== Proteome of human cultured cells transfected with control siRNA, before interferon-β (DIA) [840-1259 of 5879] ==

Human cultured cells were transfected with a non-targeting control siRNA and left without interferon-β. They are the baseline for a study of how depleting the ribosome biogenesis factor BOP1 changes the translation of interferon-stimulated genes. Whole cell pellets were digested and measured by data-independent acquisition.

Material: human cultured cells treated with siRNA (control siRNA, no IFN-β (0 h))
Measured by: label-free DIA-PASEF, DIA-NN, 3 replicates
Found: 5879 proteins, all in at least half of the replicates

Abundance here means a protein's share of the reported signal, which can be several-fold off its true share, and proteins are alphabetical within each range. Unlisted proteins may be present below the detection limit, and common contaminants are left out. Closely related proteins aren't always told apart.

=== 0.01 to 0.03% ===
AARS1, Alanine--tRNA ligase, cytoplasmic
ABCF2, ATP-binding cassette sub-family F member 2
ABHD12, Lysophosphatidylserine lipase ABHD12
ACAA1, 3-ketoacyl-CoA thiolase, peroxisomal
ACADSB, Short/branched chain specific acyl-CoA dehydrogenase, mitochondrial
ACOT13, Acyl-coenzyme A thioesterase 13
ACSL4, Long-chain-fatty-acid--CoA ligase 4
ADAR, Double-stranded RNA-specific adenosine deaminase
ADNP, Activity-dependent neuroprotector homeobox protein
ADPGK, ADP-dependent glucokinase
AGK, Acylglycerol kinase, mitochondrial
AGPAT5, 1-acyl-sn-glycerol-3-phosphate acyltransferase epsilon
AGRN, Agrin
AHSA1, Activator of 90 kDa heat shock protein ATPase homolog 1
AIMP1, Aminoacyl tRNA synthase complex-interacting multifunctional protein 1
AK4, Adenylate kinase 4, mitochondrial
ALDH1B1, Aldehyde dehydrogenase X, mitochondrial
ALDH4A1, Delta-1-pyrroline-5-carboxylate dehydrogenase, mitochondrial
ALDH7A1, Alpha-aminoadipic semialdehyde dehydrogenase
ALYREF, THO complex subunit 4
ANXA13, Annexin A13
AP2A1, AP-2 complex subunit alpha-1
AP2B1, AP-2 complex subunit beta
AP2M1, AP-2 complex subunit mu
APOO, MICOS complex subunit MIC26
APRT, Adenine phosphoribosyltransferase
ARGLU1, Arginine and glutamate-rich protein 1
ARL6IP1, ADP-ribosylation factor-like protein 6-interacting protein 1
ARL6IP5, PRA1 family protein 3
ARSL, Arylsulfatase L
ASAH1, Acid ceramidase
ATAD1, Outer mitochondrial transmembrane helix translocase
ATAD3A, ATPase family AAA domain-containing protein 3A
ATIC, Bifunctional purine biosynthesis protein ATIC
ATP1B3, Sodium/potassium-transporting ATPase subunit beta-3
ATP5MJ, ATP synthase F(0) complex subunit j, mitochondrial
ATP6V1B2, V-type proton ATPase subunit B, brain isoform
ATP6V1G1, V-type proton ATPase subunit G 1
ATXN2L, Ataxin-2-like protein
B2M, Beta-2-microglobulin
B4GALT1, Beta-1,4-galactosyltransferase 1
BOLA2, BolA-like protein 2
BOP1, Ribosome biogenesis protein BOP1
BRI3BP, BRI3-binding protein
C1QBP, Complement component 1 Q subcomponent-binding protein, mitochondrial
CAND1, Cullin-associated NEDD8-dissociated protein 1
CAST, Calpastatin
CAVIN1, Caveolae-associated protein 1
CCAR1, Cell division cycle and apoptosis regulator protein 1
CCDC14, Coiled-coil domain-containing protein 14
CCDC91, Coiled-coil domain-containing protein 91
CCT5, T-complex protein 1 subunit epsilon
CD320, CD320 antigen
CD55, Complement decay-accelerating factor
CDC37, Hsp90 co-chaperone Cdc37
CDC42, Cell division control protein 42 homolog
CDC5L, Cell division cycle 5-like protein
CDH2, Cadherin-2
CDIPT, CDP-diacylglycerol--inositol 3-phosphatidyltransferase
CDK1, Cyclin-dependent kinase 1
CEBPZ, CCAAT/enhancer-binding protein zeta
CENPV, Centromere protein V
CERS2, Ceramide synthase 2
CHD4, Chromodomain-helicase-DNA-binding protein 4
CLPP, ATP-dependent Clp protease proteolytic subunit, mitochondrial
CLPTM1, Putative lipid scramblase CLPTM1
CLPX, ATP-dependent clpX-like chaperone, mitochondrial
CMC2, COX assembly mitochondrial protein 2 homolog
CNOT3, CCR4-NOT transcription complex subunit 3
CNP, 2',3'-cyclic-nucleotide 3'-phosphodiesterase
COA3, Cytochrome c oxidase assembly factor 3 homolog, mitochondrial
COLGALT1, Procollagen galactosyltransferase 1
COPG1, Coatomer subunit gamma-1
COQ9, Ubiquinone biosynthesis protein COQ9, mitochondrial
CORO2A, Coronin-2A
COTL1, Coactosin-like protein
CPSF6, Cleavage and polyadenylation specificity factor subunit 6
CSE1L, Exportin-2
CSNK2A1, Casein kinase II subunit alpha
CST3, Cystatin-C
CSTB, Cystatin-B
CSTF2, Cleavage stimulation factor subunit 2
CTBP1, C-terminal-binding protein 1
CTTN, Src substrate cortactin
CYB5R1, NADH-cytochrome b5 reductase 1
CYRIB, CYFIP-related Rac1 interactor B
DARS1, Aspartate--tRNA ligase, cytoplasmic
DARS2, Aspartate--tRNA ligase, mitochondrial
DBN1, Drebrin
DCBLD2, Discoidin, CUB and LCCL domain-containing protein 2
DCTN3, Dynactin subunit 3
DDX1, ATP-dependent RNA helicase DDX1
DDX18, ATP-dependent RNA helicase DDX18
DDX27, Probable ATP-dependent RNA helicase DDX27
DDX47, Probable ATP-dependent RNA helicase DDX47
DDX54, ATP-dependent RNA helicase DDX54
DERL1, Derlin-1
DHRS3, Short-chain dehydrogenase/reductase 3
DNAJB11, DnaJ homolog subfamily B member 11
DNAJC3, DnaJ homolog subfamily C member 3
DNM1, Dynamin-1
DPM1, Dolichol-phosphate mannosyltransferase subunit 1
DTYMK, Thymidylate kinase
EBP, 3-beta-hydroxysteroid-Delta(8),Delta(7)-isomerase
EDC4, Enhancer of mRNA-decapping protein 4
EEF1E1, Eukaryotic translation elongation factor 1 epsilon-1
EFTUD2, 116 kDa U5 small nuclear ribonucleoprotein component
EHD1, EH domain-containing protein 1
EIF2S1, Eukaryotic translation initiation factor 2 subunit 1
EIF3C, Eukaryotic translation initiation factor 3 subunit C
EIF3H, Eukaryotic translation initiation factor 3 subunit H
EIF3K, Eukaryotic translation initiation factor 3 subunit K
EIF4B, Eukaryotic translation initiation factor 4B
EIF4H, Eukaryotic translation initiation factor 4H
EMC2, ER membrane protein complex subunit 2
EMC3, ER membrane protein complex subunit 3
EMC4, ER membrane protein complex subunit 4
EMC7, Endoplasmic reticulum membrane protein complex subunit 7
EMC8, ER membrane protein complex subunit 8
ESD, S-formylglutathione hydrolase
ESYT1, Extended synaptotagmin-1
ETF1, Eukaryotic peptide chain release factor subunit 1
FAM136A, Protein FAM136A
FAM3C, Protein FAM3C
FECH, Ferrochelatase, mitochondrial
FEN1, Flap endonuclease 1
FGF2, Fibroblast growth factor 2
FH, Fumarate hydratase, mitochondrial
FKBP10, Peptidyl-prolyl cis-trans isomerase FKBP10
FKBP11, Peptidyl-prolyl cis-trans isomerase FKBP11
FKBP4, Peptidyl-prolyl cis-trans isomerase FKBP4
FLOT2, Flotillin-2
FMNL2, Formin-like protein 2
FOXK1, Forkhead box protein K1
FSCN1, Fascin
FTL, Ferritin light chain
GALNT7, N-acetylgalactosaminyltransferase 7
GARS1, Glycine--tRNA ligase
GDI2, Rab GDP dissociation inhibitor beta
GFM1, Elongation factor G, mitochondrial
GFM2, Ribosome-releasing factor 2, mitochondrial
GGT1, Glutathione hydrolase 1 proenzyme
GLG1, Golgi apparatus protein 1
GLO1, Lactoylglutathione lyase
GLRX3, Glutaredoxin-3
GM2A, Ganglioside GM2 activator
GNAI3, Guanine nucleotide-binding protein G(i) subunit alpha-3
GNAS, Guanine nucleotide-binding protein G(s) subunit alpha isoforms short
GNS, N-acetylglucosamine-6-sulfatase
GOLM2, Protein GOLM2
GRHPR, Glyoxylate reductase/hydroxypyruvate reductase
GRSF1, G-rich sequence factor 1
GSN, Gelsolin
GTF2I, General transcription factor II-I
HABP2, Factor VII-activating protease
HAGH, Hydroxyacylglutathione hydrolase, mitochondrial
HCCS, Holocytochrome c-type synthase
HCFC1, Host cell factor 1
HDAC2, Histone deacetylase 2
HDAC3, Histone deacetylase 3
HDHD5, Haloacid dehalogenase-like hydrolase domain-containing 5
HEBP1, Heme-binding protein 1
HEXB, Beta-hexosaminidase subunit beta
HINT1, Adenosine 5'-monophosphoramidase HINT1
HINT2, Adenosine 5'-monophosphoramidase HINT2
HK1, Hexokinase-1
HLA-B, HLA class I histocompatibility antigen, B alpha chain
HMGB1, High mobility group protein B1
HMGB2, High mobility group protein B2
HMGB3, High mobility group protein B3
HPRT1, Hypoxanthine-guanine phosphoribosyltransferase
HSD17B4, Peroxisomal multifunctional enzyme type 2
HSPA4, Heat shock 70 kDa protein 4
HTATSF1, 17S U2 SnRNP complex component HTATSF1
IER3IP1, Immediate early response 3-interacting protein 1
IGF2R, Cation-independent mannose-6-phosphate receptor
IGFBP1, Insulin-like growth factor-binding protein 1
IKBIP, Inhibitor of nuclear factor kappa-B kinase-interacting protein
IL18, Interleukin-18
INF2, Inverted formin-2
ISOC2, Isochorismatase domain-containing protein 2
ITGB4, Integrin beta-4
JAK1, Tyrosine-protein kinase JAK1
KTN1, Kinectin
LACTB, Serine beta-lactamase-like protein LACTB, mitochondrial
LAMA5, Laminin subunit alpha-5
LAMC1, Laminin subunit gamma-1
LAMTOR1, Ragulator complex protein LAMTOR1
LARS2, Leucine--tRNA ligase, mitochondrial
LETM1, Mitochondrial proton/calcium exchanger protein
LGALS3BP, Galectin-3-binding protein
LMNB2, Lamin-B2
LPCAT1, Lysophosphatidylcholine acyltransferase 1
LSM8, U6 snRNA-associated Sm-like protein LSm8
LUC7L2, Putative RNA-binding protein Luc7-like 2
MAGOH/MAGOHB, Protein mago nashi homolog
MAP1B, Microtubule-associated protein 1B
MAP4, Microtubule-associated protein 4
MAT2A, S-adenosylmethionine synthase isoform type-2
MBOAT7, Membrane-bound acylglycerophosphatidylinositol O-acyltransferase MBOAT7
MCCC2, Methylcrotonoyl-CoA carboxylase beta chain, mitochondrial
MCM4, DNA replication licensing factor MCM4
MCM6, DNA replication licensing factor MCM6
MCM7, DNA replication licensing factor MCM7
ME1, NADP-dependent malic enzyme
ME2, NAD-dependent malic enzyme, mitochondrial
MISP, Mitotic interactor and substrate of PLK1
MRPL1, Large ribosomal subunit protein uL1m
MRPL11, Large ribosomal subunit protein uL11m
MRPL14, Large ribosomal subunit protein uL14m
MRPL15, Large ribosomal subunit protein uL15m
MRPL17, Large ribosomal subunit protein bL17m
MRPL18, Large ribosomal subunit protein uL18m
MRPL19, Large ribosomal subunit protein bL19m
MRPL37, Large ribosomal subunit protein mL37
MRPL44, Large ribosomal subunit protein mL44
MRPL58, Large ribosomal subunit protein mL62
MRPL9, Large ribosomal subunit protein bL9m
MRPS12, Small ribosomal subunit protein uS12m
MRPS15, Small ribosomal subunit protein uS15m
MRPS23, Small ribosomal subunit protein mS23
MRPS27, Small ribosomal subunit protein mS27
MRPS30, Large ribosomal subunit protein mL65
MRPS6, Small ribosomal subunit protein bS6m
MRPS7, Small ribosomal subunit protein uS7m
MRPS9, Small ribosomal subunit protein uS9m
MSH3, DNA mismatch repair protein Msh3
MTHFD1L, Monofunctional C1-tetrahydrofolate synthase, mitochondrial
MTRF1, Peptide chain release factor 1, mitochondrial
MTX2, Metaxin-2
MYDGF, Myeloid-derived growth factor
MYO5A, Unconventional myosin-Va
NACA, Nascent polypeptide-associated complex subunit alpha, muscle-specific form
NAP1L1, Nucleosome assembly protein 1-like 1
NAPA, Alpha-soluble NSF attachment protein
NASP, Nuclear autoantigenic sperm protein
NCOA5, Nuclear receptor coactivator 5
NDUFA2, NADH dehydrogenase [ubiquinone] 1 alpha subcomplex subunit 2
NDUFA8, NADH dehydrogenase [ubiquinone] 1 alpha subcomplex subunit 8
NDUFA9, NADH dehydrogenase [ubiquinone] 1 alpha subcomplex subunit 9, mitochondrial
NDUFAF4, NADH dehydrogenase [ubiquinone] 1 alpha subcomplex assembly factor 4
NDUFB10, NADH dehydrogenase [ubiquinone] 1 beta subcomplex subunit 10
NDUFB5, NADH dehydrogenase [ubiquinone] 1 beta subcomplex subunit 5, mitochondrial
NDUFC2, NADH dehydrogenase [ubiquinone] 1 subunit C2
NDUFS2, NADH dehydrogenase [ubiquinone] iron-sulfur protein 2, mitochondrial
NDUFS3, NADH dehydrogenase [ubiquinone] iron-sulfur protein 3, mitochondrial
NDUFS7, NADH dehydrogenase [ubiquinone] iron-sulfur protein 7, mitochondrial
NDUFS8, NADH dehydrogenase [ubiquinone] iron-sulfur protein 8, mitochondrial
NDUFV1, NADH dehydrogenase [ubiquinone] flavoprotein 1, mitochondrial
NNMT, Nicotinamide N-methyltransferase
NOP10, H/ACA ribonucleoprotein complex subunit 3
NPC1, NPC intracellular cholesterol transporter 1
NPC2, NPC intracellular cholesterol transporter 2
NPTN, Neuroplastin
NRAS, GTPase NRas
NSF, Vesicle-fusing ATPase
NSUN2, RNA cytosine C(5)-methyltransferase NSUN2
NT5E, 5'-nucleotidase
NUCB2, Nucleobindin-2
NUMA1, Nuclear mitotic apparatus protein 1
NUP153, Nuclear pore complex protein Nup153
NUP98, Nuclear pore complex protein Nup98-Nup96
NUTF2, Nuclear transport factor 2
OAT, Ornithine aminotransferase, mitochondrial
OCIAD2, OCIA domain-containing protein 2
OSMR, Oncostatin-M-specific receptor subunit beta
P4HA1, Prolyl 4-hydroxylase subunit alpha-1
P4HA2, Prolyl 4-hydroxylase subunit alpha-2
PCBD1, Pterin-4-alpha-carbinolamine dehydratase
PCMT1, Protein-L-isoaspartate(D-aspartate) O-methyltransferase
PCMTD1, Protein-L-isoaspartate O-methyltransferase domain-containing protein 1
PCYOX1, Prenylcysteine oxidase 1
PDHX, Pyruvate dehydrogenase protein X component, mitochondrial
PELP1, Proline-, glutamic acid- and leucine-rich protein 1
PFAS, Phosphoribosylformylglycinamidine synthase
PGM1, Phosphoglucomutase-1
PIGT, GPI-anchor transamidase component PIGT
PLA2G4A, Cytosolic phospholipase A2
PLD3, 5'-3' exonuclease PLD3
PLOD3, Multifunctional procollagen lysine hydroxylase and glycosyltransferase LH3
PMPCA, Mitochondrial-processing peptidase subunit alpha
PMPCB, Mitochondrial-processing peptidase subunit beta
PNO1, RNA-binding protein PNO1
PODXL, Podocalyxin
POLDIP2, Polymerase delta-interacting protein 2
PPOX, Protoporphyrinogen oxidase
PPP1CB, Serine/threonine-protein phosphatase PP1-beta catalytic subunit
PREB, Guanine nucleotide-exchange factor SEC12
PRXL2A, Peroxiredoxin-like 2A
PSEN1, Presenilin-1
PSMA3, Proteasome subunit alpha type-3
PSMA7, Proteasome subunit alpha type-7
PSMB1, Proteasome subunit beta type-1
PSMB2, Proteasome subunit beta type-2
PSMC4, 26S proteasome regulatory subunit 6B
PSMC5, 26S proteasome regulatory subunit 8
PSMC6, 26S proteasome regulatory subunit 10B
PSMD11, 26S proteasome non-ATPase regulatory subunit 11
PSMD14, 26S proteasome non-ATPase regulatory subunit 14
PSMD3, 26S proteasome non-ATPase regulatory subunit 3
PSMD4, 26S proteasome non-ATPase regulatory subunit 4
PSMD8, 26S proteasome non-ATPase regulatory subunit 8
PTBP3, Polypyrimidine tract-binding protein 3
QARS1, Glutamine--tRNA ligase
QKI, KH domain-containing RNA-binding protein QKI
RAB14, Ras-related protein Rab-14
RAB1B, Ras-related protein Rab-1B
RAB21, Ras-related protein Rab-21
RAB2A, Ras-related protein Rab-2A
RAB32, Ras-related protein Rab-32
RAB35, Ras-related protein Rab-35
RAB5B, Ras-related protein Rab-5B
RAD23B, UV excision repair protein RAD23 homolog B
RAI14, Ankycorbin
RALA, Ras-related protein Ral-A
RAP1A, Ras-related protein Rap-1A
RAP2B, Ras-related protein Rap-2b
RBM12, RNA-binding protein 12
RBM17, Splicing factor 45
RBM4, RNA-binding protein 4
RDH10, Retinol dehydrogenase 10
RDH11, Retinol dehydrogenase 11
RER1, Protein RER1
RFC4, Replication factor C subunit 4
RHOB, Rho-related GTP-binding protein RhoB
RHOT2, Mitochondrial Rho GTPase 2
RNH1, Ribonuclease inhibitor
RPL38, Large ribosomal subunit protein eL38
RPS24, Small ribosomal subunit protein eS24
RRAS, Ras-related protein R-Ras
RRP1, Ribosomal RNA processing protein 1 homolog A
RRP1B, Ribosomal RNA processing protein 1 homolog B
RTCB, RNA-splicing ligase RtcB homolog
RUVBL1, RuvB-like 1
S100A13, Protein S100-A13
SARS2, Serine--tRNA ligase, mitochondrial
SEC13, Protein SEC13 homolog
SEC22B, Vesicle-trafficking protein SEC22b
SELENOF, Selenoprotein F
SEPTIN7, Septin-7
SF3A3, Splicing factor 3A subunit 3
SF3B3, Splicing factor 3B subunit 3
SFN, 14-3-3 protein sigma
SFXN3, Sideroflexin-3
SKP1, S-phase kinase-associated protein 1
SLC16A3, Monocarboxylate transporter 4
SLC22A3, Solute carrier family 22 member 3
SLC25A20, Mitochondrial carnitine/acylcarnitine carrier protein
SLC25A22, Mitochondrial glutamate carrier 1
SLC25A4, ADP/ATP translocase 1
SLC2A3, Solute carrier family 2, facilitated glucose transporter member 3
SLC35B2, Adenosine 3'-phospho 5'-phosphosulfate transporter 1
SMARCA5, SWI/SNF-related matrix-associated actin-dependent regulator of chromatin subfamily A member 5
SNRNP200, U5 small nuclear ribonucleoprotein 200 kDa helicase
SNRPB2, U2 small nuclear ribonucleoprotein B''
SNRPD1, Small nuclear ribonucleoprotein Sm D1
SNX2, Sorting nexin-2
SNX3, Sorting nexin-3
SPCS3, Signal peptidase complex subunit 3
SPTLC1, Serine palmitoyltransferase 1
SRI, Sorcin
SRM, Spermidine synthase
SRP14, Signal recognition particle 14 kDa protein
SRP68, Signal recognition particle subunit SRP68
SRP9, Signal recognition particle 9 kDa protein
SRPRB, Signal recognition particle receptor subunit beta
SRRT, Serrate RNA effector molecule homolog
SRSF9, Serine/arginine-rich splicing factor 9
SSB, Lupus La protein
ST13, Hsc70-interacting protein
STARD3NL, STARD3 N-terminal-like protein
STAT1, Signal transducer and activator of transcription 1-alpha/beta
STIM1, Stromal interaction molecule 1
STX7, Syntaxin-7
STXBP3, Syntaxin-binding protein 3
SUMO1, Small ubiquitin-related modifier 1
SUPT16H, FACT complex subunit SPT16
SYNCRIP, Heterogeneous nuclear ribonucleoprotein Q
SYNE1, Nesprin-1
TAPBP, Tapasin
TARDBP, TAR DNA-binding protein 43
TARS1, Threonine--tRNA ligase 1, cytoplasmic
TBCA, Tubulin-specific chaperone A
TBRG4, FAST kinase domain-containing protein 4
TECR, Very-long-chain enoyl-CoA reductase
TIMM10, Mitochondrial import inner membrane translocase subunit Tim10
TIMM44, Mitochondrial import inner membrane translocase subunit TIM44
TMED7, Transmembrane emp24 domain-containing protein 7
TMEM106B, Transmembrane protein 106B
TMEM126A, Transmembrane protein 126A
TMEM230, Transmembrane protein 230
TMEM33, Transmembrane protein 33
TMX2, Thioredoxin-related transmembrane protein 2
TMX3, Protein disulfide-isomerase TMX3
TOMM22, Mitochondrial import receptor subunit TOM22 homolog
TOMM70, Mitochondrial import receptor subunit TOM70
TOR1AIP1, Torsin-1A-interacting protein 1
TSPO, Translocator protein
TTC19, Tetratricopeptide repeat protein 19, mitochondrial
TUBB3, Tubulin beta-3 chain
TXNDC17, Thioredoxin domain-containing protein 17
UBA1, Ubiquitin-like modifier-activating enzyme 1
UBA2, SUMO-activating enzyme subunit 2
UBE2I, SUMO-conjugating enzyme UBC9
UBE2V1, Ubiquitin-conjugating enzyme E2 variant 1
UGGT1, UDP-glucose:glycoprotein glucosyltransferase 1
UQCRQ, Cytochrome b-c1 complex subunit 8
USP47, Ubiquitin carboxyl-terminal hydrolase 47
UTRN, Utrophin
VCL, Vinculin
VPS35, Vacuolar protein sorting-associated protein 35
VPS4A, Vacuolar protein sorting-associated protein 4A
WDR1, WD repeat-containing protein 1
WDR43, WD repeat-containing protein 43
YARS1, Tyrosine--tRNA ligase, cytoplasmic
YBX1, Y-box-binding protein 1
ZFPL1, Zinc finger protein-like 1
ZMPSTE24, CAAX prenyl protease 1 homolog
ZNF207, BUB3-interacting and GLEBS motif-containing protein ZNF207
ZYX, Zyxin